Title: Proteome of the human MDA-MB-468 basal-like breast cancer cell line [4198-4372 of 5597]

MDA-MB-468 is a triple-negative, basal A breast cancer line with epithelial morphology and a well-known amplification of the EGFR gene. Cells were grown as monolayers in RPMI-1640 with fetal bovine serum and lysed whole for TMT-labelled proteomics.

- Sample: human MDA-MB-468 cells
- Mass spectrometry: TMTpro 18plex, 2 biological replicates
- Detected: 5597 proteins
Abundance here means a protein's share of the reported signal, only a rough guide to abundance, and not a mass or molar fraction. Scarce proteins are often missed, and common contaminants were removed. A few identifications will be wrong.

{"rank": 4198, "gene name": "MACROD1", "protein": "ADP-ribose glycohydrolase MACROD1", "share (ppm)": 47}
{"rank": 4199, "gene name": "GNA15", "protein": "Guanine nucleotide-binding protein subunit alpha-15", "share (ppm)": 47}
{"rank": 4200, "gene name": "NUDT19", "protein": "Acyl-coenzyme A diphosphatase NUDT19", "share (ppm)": 47}
{"rank": 4201, "gene name": "FOXP1", "protein": "Forkhead box protein P1", "share (ppm)": 47}
{"rank": 4202, "gene name": "BCL2L13", "protein": "Bcl-2-like protein 13", "share (ppm)": 47}
{"rank": 4203, "gene name": "BOLA1", "protein": "BolA-like protein 1", "share (ppm)": 47}
{"rank": 4204, "gene name": "TMEM11", "protein": "Transmembrane protein 11, mitochondrial", "share (ppm)": 47}
{"rank": 4205, "gene name": "CHCHD3", "protein": "MICOS complex subunit MIC19", "share (ppm)": 47}
{"rank": 4206, "gene name": "DAAM1", "protein": "Disheveled-associated activator of morphogenesis 1", "share (ppm)": 47}
{"rank": 4207, "gene name": "EP300", "protein": "Histone acetyltransferase p300", "share (ppm)": 47}
{"rank": 4208, "gene name": "CREBBP", "protein": "CREB-binding protein", "share (ppm)": 47}
{"rank": 4209, "gene name": "METTL2B", "protein": "tRNA N(3)-cytidine methyltransferase METTL2B", "share (ppm)": 47}
{"rank": 4210, "gene name": "BUD23", "protein": "18S rRNA (guanine-N(7))-methyltransferase", "share (ppm)": 47}
{"rank": 4211, "gene name": "RALGPS2", "protein": "Ras-specific guanine nucleotide-releasing factor RalGPS2", "share (ppm)": 47}
{"rank": 4212, "gene name": "TDRD7", "protein": "Tudor domain-containing protein 7", "share (ppm)": 47}
{"rank": 4213, "gene name": "NELFA", "protein": "Negative elongation factor A", "share (ppm)": 47}
{"rank": 4214, "gene name": "PTPN21", "protein": "Tyrosine-protein phosphatase non-receptor type 21", "share (ppm)": 47}
{"rank": 4215, "gene name": "NUDT3", "protein": "Diphosphoinositol polyphosphate phosphohydrolase 1", "share (ppm)": 47}
{"rank": 4216, "gene name": "CYC1", "protein": "Cytochrome c1, heme protein, mitochondrial", "share (ppm)": 47}
{"rank": 4217, "gene name": "SEMA3C", "protein": "Semaphorin-3C", "share (ppm)": 47}
{"rank": 4218, "gene name": "SCO1", "protein": "Protein SCO1 homolog, mitochondrial", "share (ppm)": 47}
{"rank": 4219, "gene name": "ABR", "protein": "Active breakpoint cluster region-related protein", "share (ppm)": 47}
{"rank": 4220, "gene name": "MASTL", "protein": "Serine/threonine-protein kinase greatwall", "share (ppm)": 47}
{"rank": 4221, "gene name": "GRPEL2", "protein": "GrpE protein homolog 2, mitochondrial", "share (ppm)": 47}
{"rank": 4222, "gene name": "PTRHD1", "protein": "Putative peptidyl-tRNA hydrolase PTRHD1", "share (ppm)": 47}
{"rank": 4223, "gene name": "PHF10", "protein": "PHD finger protein 10", "share (ppm)": 47}
{"rank": 4224, "gene name": "MICAL3", "protein": "[F-actin]-monooxygenase MICAL3", "share (ppm)": 47}
{"rank": 4225, "gene name": "TRAPPC1", "protein": "Trafficking protein particle complex subunit 1", "share (ppm)": 47}
{"rank": 4226, "gene name": "MAD2L1", "protein": "Mitotic spindle assembly checkpoint protein MAD2A", "share (ppm)": 47}
{"rank": 4227, "gene name": "NUDT12", "protein": "NAD-capped RNA hydrolase NUDT12", "share (ppm)": 47}
{"rank": 4228, "gene name": "SAR1B", "protein": "Small COPII coat GTPase SAR1B", "share (ppm)": 47}
{"rank": 4229, "gene name": "SAMD1", "protein": "Sterile alpha motif domain-containing protein 1", "share (ppm)": 47}
{"rank": 4230, "gene name": "SOWAHC", "protein": "Ankyrin repeat domain-containing protein SOWAHC", "share (ppm)": 47}
{"rank": 4231, "gene name": "UTP23", "protein": "rRNA-processing protein UTP23 homolog", "share (ppm)": 47}
{"rank": 4232, "gene name": "LRSAM1", "protein": "E3 ubiquitin-protein ligase LRSAM1", "share (ppm)": 47}
{"rank": 4233, "gene name": "CXorf38", "protein": "Uncharacterized protein CXorf38", "share (ppm)": 47}
{"rank": 4234, "gene name": "ZFYVE16", "protein": "Zinc finger FYVE domain-containing protein 16", "share (ppm)": 47}
{"rank": 4235, "gene name": "RABEP1", "protein": "Rab GTPase-binding effector protein 1", "share (ppm)": 47}
{"rank": 4236, "gene name": "SLC38A1", "protein": "Sodium-coupled neutral amino acid symporter 1", "share (ppm)": 47}
{"rank": 4237, "gene name": "RAD18", "protein": "E3 ubiquitin-protein ligase RAD18", "share (ppm)": 47}
{"rank": 4238, "gene name": "COX15", "protein": "Heme A synthase COX15", "share (ppm)": 47}
{"rank": 4239, "gene name": "TTC13", "protein": "Tetratricopeptide repeat protein 13", "share (ppm)": 47}
{"rank": 4240, "gene name": "ITPRIPL2", "protein": "Inositol 1,4,5-trisphosphate receptor-interacting protein-like 2", "share (ppm)": 47}
{"rank": 4241, "gene name": "TMEM70", "protein": "Transmembrane protein 70, mitochondrial", "share (ppm)": 47}
{"rank": 4242, "gene name": "CENPM", "protein": "Centromere protein M", "share (ppm)": 46}
{"rank": 4243, "gene name": "SUDS3", "protein": "Sin3 histone deacetylase corepressor complex component SDS3", "share (ppm)": 46}
{"rank": 4244, "gene name": "NECTIN2", "protein": "Nectin-2", "share (ppm)": 46}
{"rank": 4245, "gene name": "SP3", "protein": "Transcription factor Sp3", "share (ppm)": 46}
{"rank": 4246, "gene name": "GOLGA7", "protein": "Golgin subfamily A member 7", "share (ppm)": 46}
{"rank": 4247, "gene name": "TAF5", "protein": "Transcription initiation factor TFIID subunit 5", "share (ppm)": 46}
{"rank": 4248, "gene name": "TMT1A", "protein": "Thiol S-methyltransferase TMT1A", "share (ppm)": 46}
{"rank": 4249, "gene name": "AFF4", "protein": "AF4/FMR2 family member 4", "share (ppm)": 46}
{"rank": 4250, "gene name": "FSAF1", "protein": "40S small subunit processome assembly factor 1", "share (ppm)": 46}
{"rank": 4251, "gene name": "AMDHD2", "protein": "N-acetylglucosamine-6-phosphate deacetylase", "share (ppm)": 46}
{"rank": 4252, "gene name": "EHMT2", "protein": "Histone-lysine N-methyltransferase EHMT2", "share (ppm)": 46}
{"rank": 4253, "gene name": "CHD6", "protein": "Chromodomain-helicase-DNA-binding protein 6", "share (ppm)": 46}
{"rank": 4254, "gene name": "RPL29", "protein": "Large ribosomal subunit protein eL29", "share (ppm)": 46}
{"rank": 4255, "gene name": "PMM2", "protein": "Phosphomannomutase 2", "share (ppm)": 46}
{"rank": 4256, "gene name": "MCAM", "protein": "Cell surface glycoprotein MUC18", "share (ppm)": 46}
{"rank": 4257, "gene name": "HSD17B7", "protein": "3-keto-steroid reductase/17-beta-hydroxysteroid dehydrogenase 7", "share (ppm)": 46}
{"rank": 4258, "gene name": "POLA2", "protein": "DNA polymerase alpha subunit B", "share (ppm)": 46}
{"rank": 4259, "gene name": "DMXL1", "protein": "DmX-like protein 1", "share (ppm)": 46}
{"rank": 4260, "gene name": "FBH1", "protein": "F-box DNA helicase 1", "share (ppm)": 46}
{"rank": 4261, "gene name": "SERPINB8", "protein": "Serpin B8", "share (ppm)": 46}
{"rank": 4262, "gene name": "PDSS2", "protein": "All trans-polyprenyl-diphosphate synthase PDSS2", "share (ppm)": 46}
{"rank": 4263, "gene name": "FAM98C", "protein": "Protein FAM98C", "share (ppm)": 46}
{"rank": 4264, "gene name": "PLCH1", "protein": "1-phosphatidylinositol 4,5-bisphosphate phosphodiesterase eta-1", "share (ppm)": 46}
{"rank": 4265, "gene name": "PPM1F", "protein": "Protein phosphatase 1F", "share (ppm)": 46}
{"rank": 4266, "gene name": "FAM3A", "protein": "Protein FAM3A", "share (ppm)": 46}
{"rank": 4267, "gene name": "GABPA", "protein": "GA-binding protein alpha chain", "share (ppm)": 46}
{"rank": 4268, "gene name": "NME7", "protein": "Nucleoside diphosphate kinase homolog 7", "share (ppm)": 46}
{"rank": 4269, "gene name": "DNA2", "protein": "DNA replication ATP-dependent helicase/nuclease DNA2", "share (ppm)": 46}
{"rank": 4270, "gene name": "TSPYL1", "protein": "Testis-specific Y-encoded-like protein 1", "share (ppm)": 46}
{"rank": 4271, "gene name": "MAP2K6", "protein": "Dual specificity mitogen-activated protein kinase kinase 6", "share (ppm)": 46}
{"rank": 4272, "gene name": "PLEKHM2", "protein": "Pleckstrin homology domain-containing family M member 2", "share (ppm)": 46}
{"rank": 4273, "gene name": "BCR", "protein": "Breakpoint cluster region protein", "share (ppm)": 46}
{"rank": 4274, "gene name": "SEC62", "protein": "Translocation protein SEC62", "share (ppm)": 46}
{"rank": 4275, "gene name": "ARL6", "protein": "ADP-ribosylation factor-like protein 6", "share (ppm)": 46}
{"rank": 4276, "gene name": "L3HYPDH", "protein": "Trans-3-hydroxy-L-proline dehydratase", "share (ppm)": 46}
{"rank": 4277, "gene name": "TARDBP", "protein": "TAR DNA-binding protein 43", "share (ppm)": 46}
{"rank": 4278, "gene name": "MGAT2", "protein": "Alpha-1,6-mannosyl-glycoprotein 2-beta-N-acetylglucosaminyltransferase", "share (ppm)": 46}
{"rank": 4279, "gene name": "MIB1", "protein": "E3 ubiquitin-protein ligase MIB1", "share (ppm)": 46}
{"rank": 4280, "gene name": "DPF2", "protein": "Zinc finger protein ubi-d4", "share (ppm)": 46}
{"rank": 4281, "gene name": "PBXIP1", "protein": "Pre-B-cell leukemia transcription factor-interacting protein 1", "share (ppm)": 46}
{"rank": 4282, "gene name": "SLC39A1", "protein": "Zinc transporter ZIP1", "share (ppm)": 46}
{"rank": 4283, "gene name": "MAPKAPK3", "protein": "MAP kinase-activated protein kinase 3", "share (ppm)": 46}
{"rank": 4284, "gene name": "HS1BP3", "protein": "HCLS1-binding protein 3", "share (ppm)": 46}
{"rank": 4285, "gene name": "KDELR1", "protein": "ER lumen protein-retaining receptor 1", "share (ppm)": 45}
{"rank": 4286, "gene name": "SF3B6", "protein": "Splicing factor 3B subunit 6", "share (ppm)": 45}
{"rank": 4287, "gene name": "LACTB", "protein": "Serine beta-lactamase-like protein LACTB, mitochondrial", "share (ppm)": 45}
{"rank": 4288, "gene name": "PTAR1", "protein": "Protein prenyltransferase alpha subunit repeat-containing protein 1", "share (ppm)": 45}
{"rank": 4289, "gene name": "ANO10", "protein": "Anoctamin-10", "share (ppm)": 45}
{"rank": 4290, "gene name": "NUDCD2", "protein": "NudC domain-containing protein 2", "share (ppm)": 45}
{"rank": 4291, "gene name": "ARID4A", "protein": "AT-rich interactive domain-containing protein 4A", "share (ppm)": 45}
{"rank": 4292, "gene name": "COMTD1", "protein": "Catechol O-methyltransferase domain-containing protein 1", "share (ppm)": 45}
{"rank": 4293, "gene name": "TCIRG1", "protein": "V-type proton ATPase 116 kDa subunit a 3", "share (ppm)": 45}
{"rank": 4294, "gene name": "HAX1", "protein": "HCLS1-associated protein X-1", "share (ppm)": 45}
{"rank": 4295, "gene name": "MAN2B2", "protein": "Epididymis-specific alpha-mannosidase", "share (ppm)": 45}
{"rank": 4296, "gene name": "BCKDHA", "protein": "2-oxoisovalerate dehydrogenase subunit alpha, mitochondrial", "share (ppm)": 45}
{"rank": 4297, "gene name": "POLR3B", "protein": "DNA-directed RNA polymerase III subunit RPC2", "share (ppm)": 45}
{"rank": 4298, "gene name": "RAB12", "protein": "Ras-related protein Rab-12", "share (ppm)": 45}
{"rank": 4299, "gene name": "ORC2", "protein": "Origin recognition complex subunit 2", "share (ppm)": 45}
{"rank": 4300, "gene name": "PAK1", "protein": "Serine/threonine-protein kinase PAK 1", "share (ppm)": 45}
{"rank": 4301, "gene name": "NSMAF", "protein": "Protein FAN", "share (ppm)": 45}
{"rank": 4302, "gene name": "LGALS8", "protein": "Galectin-8", "share (ppm)": 45}
{"rank": 4303, "gene name": "PDCL", "protein": "Phosducin-like protein", "share (ppm)": 45}
{"rank": 4304, "gene name": "MLST8", "protein": "Target of rapamycin complex subunit LST8", "share (ppm)": 45}
{"rank": 4305, "gene name": "TOM1L1", "protein": "TOM1-like protein 1", "share (ppm)": 45}
{"rank": 4306, "gene name": "CYB5B", "protein": "Cytochrome b5 type B", "share (ppm)": 45}
{"rank": 4307, "gene name": "MRPL16", "protein": "Large ribosomal subunit protein uL16m", "share (ppm)": 45}
{"rank": 4308, "gene name": "MGST3", "protein": "Glutathione S-transferase 3, mitochondrial", "share (ppm)": 45}
{"rank": 4309, "gene name": "SIPA1", "protein": "Signal-induced proliferation-associated protein 1", "share (ppm)": 45}
{"rank": 4310, "gene name": "SPAG1", "protein": "Sperm-associated antigen 1", "share (ppm)": 45}
{"rank": 4311, "gene name": "UBE2Q1", "protein": "Ubiquitin-conjugating enzyme E2 Q1", "share (ppm)": 45}
{"rank": 4312, "gene name": "ACY1", "protein": "Aminoacylase-1", "share (ppm)": 45}
{"rank": 4313, "gene name": "TECPR2", "protein": "Tectonin beta-propeller repeat-containing protein 2", "share (ppm)": 45}
{"rank": 4314, "gene name": "AMFR", "protein": "E3 ubiquitin-protein ligase AMFR", "share (ppm)": 45}
{"rank": 4315, "gene name": "UBE2V2", "protein": "Ubiquitin-conjugating enzyme E2 variant 2", "share (ppm)": 45}
{"rank": 4316, "gene name": "BRCA1", "protein": "Breast cancer type 1 susceptibility protein", "share (ppm)": 45}
{"rank": 4317, "gene name": "PI4KB", "protein": "Phosphatidylinositol 4-kinase beta", "share (ppm)": 45}
{"rank": 4318, "gene name": "MED25", "protein": "Mediator of RNA polymerase II transcription subunit 25", "share (ppm)": 45}
{"rank": 4319, "gene name": "PRDM2", "protein": "PR domain zinc finger protein 2", "share (ppm)": 45}
{"rank": 4320, "gene name": "CSTF1", "protein": "Cleavage stimulation factor subunit 1", "share (ppm)": 45}
{"rank": 4321, "gene name": "TRAPPC10", "protein": "Trafficking protein particle complex subunit 10", "share (ppm)": 45}
{"rank": 4322, "gene name": "HIBCH", "protein": "3-hydroxyisobutyryl-CoA hydrolase, mitochondrial", "share (ppm)": 45}
{"rank": 4323, "gene name": "PLA2G4A", "protein": "Cytosolic phospholipase A2", "share (ppm)": 45}
{"rank": 4324, "gene name": "TSEN54", "protein": "tRNA-splicing endonuclease subunit Sen54", "share (ppm)": 45}
{"rank": 4325, "gene name": "SATB2", "protein": "DNA-binding protein SATB2", "share (ppm)": 44}
{"rank": 4326, "gene name": "ERCC4", "protein": "DNA repair endonuclease XPF", "share (ppm)": 44}
{"rank": 4327, "gene name": "MBOAT7", "protein": "Membrane-bound acylglycerophosphatidylinositol O-acyltransferase MBOAT7", "share (ppm)": 44}
{"rank": 4328, "gene name": "LAMTOR1", "protein": "Ragulator complex protein LAMTOR1", "share (ppm)": 44}
{"rank": 4329, "gene name": "LSM6", "protein": "U6 snRNA-associated Sm-like protein LSm6", "share (ppm)": 44}
{"rank": 4330, "gene name": "ZNHIT2", "protein": "Zinc finger HIT domain-containing protein 2", "share (ppm)": 44}
{"rank": 4331, "gene name": "ST3GAL4", "protein": "CMP-N-acetylneuraminate-beta-galactosamide-alpha-2,3-sialyltransferase 4", "share (ppm)": 44}
{"rank": 4332, "gene name": "TMEM147", "protein": "BOS complex subunit TMEM147", "share (ppm)": 44}
{"rank": 4333, "gene name": "TBC1D14", "protein": "TBC1 domain family member 14", "share (ppm)": 44}
{"rank": 4334, "gene name": "MRPL27", "protein": "Large ribosomal subunit protein bL27m", "share (ppm)": 44}
{"rank": 4335, "gene name": "PRDM10", "protein": "PR domain zinc finger protein 10", "share (ppm)": 44}
{"rank": 4336, "gene name": "GDAP2", "protein": "Ganglioside-induced differentiation-associated protein 2", "share (ppm)": 44}
{"rank": 4337, "gene name": "STRN3", "protein": "Striatin-3", "share (ppm)": 44}
{"rank": 4338, "gene name": "POLR2D", "protein": "DNA-directed RNA polymerase II subunit RPB4", "share (ppm)": 44}
{"rank": 4339, "gene name": "POLR3F", "protein": "DNA-directed RNA polymerase III subunit RPC6", "share (ppm)": 44}
{"rank": 4340, "gene name": "PYM1", "protein": "Partner of Y14 and mago", "share (ppm)": 44}
{"rank": 4341, "gene name": "SLC25A40", "protein": "Mitochondrial glutathione transporter SLC25A40", "share (ppm)": 44}
{"rank": 4342, "gene name": "WDR72", "protein": "WD repeat-containing protein 72", "share (ppm)": 44}
{"rank": 4343, "gene name": "DHX57", "protein": "Putative ATP-dependent RNA helicase DHX57", "share (ppm)": 44}
{"rank": 4344, "gene name": "GPAA1", "protein": "GPI-anchor transamidase component GPAA1", "share (ppm)": 44}
{"rank": 4345, "gene name": "PCTP", "protein": "Phosphatidylcholine transfer protein", "share (ppm)": 44}
{"rank": 4346, "gene name": "PXMP2", "protein": "Peroxisomal membrane protein 2", "share (ppm)": 44}
{"rank": 4347, "gene name": "GMNN", "protein": "Geminin", "share (ppm)": 44}
{"rank": 4348, "gene name": "RIOX1", "protein": "Ribosomal oxygenase 1", "share (ppm)": 44}
{"rank": 4349, "gene name": "TUBGCP5", "protein": "Gamma-tubulin complex component 5", "share (ppm)": 44}
{"rank": 4350, "gene name": "BRAP", "protein": "BRCA1-associated protein", "share (ppm)": 44}
{"rank": 4351, "gene name": "ATP2B4", "protein": "Plasma membrane calcium-transporting ATPase 4", "share (ppm)": 44}
{"rank": 4352, "gene name": "RANBP6", "protein": "Ran-binding protein 6", "share (ppm)": 44}
{"rank": 4353, "gene name": "KIF14", "protein": "Kinesin-like protein KIF14", "share (ppm)": 44}
{"rank": 4354, "gene name": "HACL1", "protein": "2-hydroxyacyl-CoA lyase 1", "share (ppm)": 44}
{"rank": 4355, "gene name": "STIL", "protein": "SCL-interrupting locus protein", "share (ppm)": 44}
{"rank": 4356, "gene name": "PHLDA1", "protein": "Pleckstrin homology-like domain family A member 1", "share (ppm)": 44}
{"rank": 4357, "gene name": "C6orf89", "protein": "Bombesin receptor-activated protein C6orf89", "share (ppm)": 44}
{"rank": 4358, "gene name": "YJU2", "protein": "Splicing factor YJU2", "share (ppm)": 44}
{"rank": 4359, "gene name": "HTRA2", "protein": "Serine protease HTRA2, mitochondrial", "share (ppm)": 44}
{"rank": 4360, "gene name": "SMARCB1", "protein": "SWI/SNF-related matrix-associated actin-dependent regulator of chromatin subfamily B member 1", "share (ppm)": 44}
{"rank": 4361, "gene name": "SH3BGRL3", "protein": "SH3 domain-binding glutamic acid-rich-like protein 3", "share (ppm)": 44}
{"rank": 4362, "gene name": "MMAA", "protein": "Methylmalonic aciduria type A protein, mitochondrial", "share (ppm)": 44}
{"rank": 4363, "gene name": "OTUB2", "protein": "Ubiquitin thioesterase OTUB2", "share (ppm)": 44}
{"rank": 4364, "gene name": "CRBN", "protein": "Protein cereblon", "share (ppm)": 44}
{"rank": 4365, "gene name": "NUP42", "protein": "Nucleoporin NUP42", "share (ppm)": 44}
{"rank": 4366, "gene name": "SEPTIN5", "protein": "Septin-5", "share (ppm)": 44}
{"rank": 4367, "gene name": "SCAF1", "protein": "Splicing factor, arginine/serine-rich 19", "share (ppm)": 44}
{"rank": 4368, "gene name": "MOB4", "protein": "MOB-like protein phocein", "share (ppm)": 44}
{"rank": 4369, "gene name": "DMAC2", "protein": "Distal membrane-arm assembly complex protein 2", "share (ppm)": 44}
{"rank": 4370, "gene name": "TPRKB", "protein": "EKC/KEOPS complex subunit TPRKB", "share (ppm)": 44}
{"rank": 4371, "gene name": "GIT2", "protein": "ARF GTPase-activating protein GIT2", "share (ppm)": 44}
{"rank": 4372, "gene name": "WDR70", "protein": "WD repeat-containing protein 70", "share (ppm)": 43}